# CELE_ZK1320.13 Purkinje cell protein 4-like protein 1, Caenorhabditis elegans [Q5FC82]

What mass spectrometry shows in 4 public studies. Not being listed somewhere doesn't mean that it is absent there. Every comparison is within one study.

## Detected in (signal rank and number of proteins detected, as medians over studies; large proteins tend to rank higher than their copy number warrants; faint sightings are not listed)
* whole organism [rank 2300 of 3800 (1 study)]
* whole body [rank 3000 of 5100 (3 studies, 1700 to 3100)]

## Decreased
* whole adult C. elegans worms; day 5 vs day 1 of adulthood, wild type: 20× (n=4)
* whole adult Caenorhabditis elegans worms fed E. coli HT115; adult day 12 vs adult day 2, both control RNAi: 1.6× (n=5)